# Metabolite changes in Plasmodium falciparum-infected red blood cells treated with atovaquone

Magnetically enriched red blood cells infected with trophozoite-stage Plasmodium falciparum 3D7 were exposed for 2.5 hours to atovaquone at ten times its growth-inhibitory concentration and compared with untreated infected cells. Atovaquone inhibits the parasite mitochondrial cytochrome bc1 complex; in blood-stage parasites the main essential role of this electron transport chain is to reoxidise ubiquinone for dihydroorotate dehydrogenase, a step in de novo pyrimidine synthesis. Metabolites were measured by reversed-phase LC-MS in negative ion mode.

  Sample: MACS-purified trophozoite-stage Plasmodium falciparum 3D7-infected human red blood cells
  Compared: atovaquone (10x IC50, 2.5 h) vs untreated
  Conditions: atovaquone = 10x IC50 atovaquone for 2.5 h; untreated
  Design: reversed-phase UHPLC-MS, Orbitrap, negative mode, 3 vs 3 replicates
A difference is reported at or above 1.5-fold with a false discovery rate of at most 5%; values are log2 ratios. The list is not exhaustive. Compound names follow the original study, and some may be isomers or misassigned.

Of 177 compounds tested, 8 were higher and 8 lower in “atovaquone” than in “untreated”.

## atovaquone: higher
  Dihydroorotic acid	+4.7, 3/3 agree
  N-Carbamoylaspartic acid	+4.4, 3/3 agree
  Guanosine	+1.3, 3/3 agree
  N-Acetylglucosamine 1-phosphate or N-Acetylglucosamine 6-phosphate	+1.0, 3/3 agree
  Malic acid	+0.8, 3/3 agree
  Citramalic acid	+0.8, 3/3 agree
  dATP	+0.7, 3/3 agree
  Lysine	+0.7, 3/3 agree

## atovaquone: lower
  dTTP	-1.8, 3/3 agree
  UTP	-1.6, 3/3 agree
  PRPP	-1.3, 3/3 agree
  dTDP	-1.2, 3/3 agree
  UDP	-1.1, 3/3 agree
  Orotic acid	-0.7, 3/3 agree
  CTP	-0.7, 3/3 agree
  dCTP	-0.7, 3/3 agree

Dihydroorotic acid and N-carbamoylaspartic acid, which lie just upstream of dihydroorotate dehydrogenase, accumulate more than twentyfold. Downstream, orotic acid and pyrimidine nucleotides including UTP, CTP, dTTP and dCTP fall, as does PRPP, which is consumed when orotate is converted to nucleotide.